## Eukaryotic translation initiation factor 3 subunit E (EIF3E) in Gallus gallus

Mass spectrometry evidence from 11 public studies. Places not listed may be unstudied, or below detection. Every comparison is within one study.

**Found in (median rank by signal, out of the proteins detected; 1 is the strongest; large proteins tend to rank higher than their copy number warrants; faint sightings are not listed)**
• DT40 cells  no. 270 of 5100 (2 studies, 240 to 310)
• chondrogenic micromass culture  no. 360 of 5900 (1 study)
• DF-1 cells  no. 260 of 2800 (1 study)
• DF-1 cells (Gallus gallus with Infectious bursal disease virus)  no. 300 of 2900 (1 study)
• midbrain  no. 440 of 5800 (1 study)
• embryonic fibroblasts  no. 500 of 2300 (1 study)
• brain  no. 860 of 6300 (1 study)
• liver  no. 970 of 3300 (2 studies, 660 to 1300)
• egg tooth  no. 800 of 1400 (1 study)
• upper beak epithelium  no. 990 of 1500 (1 study)
• bursa of Fabricius (Gallus gallus with Reticuloendotheliosis virus)  no. 2000 of 5600 (1 study)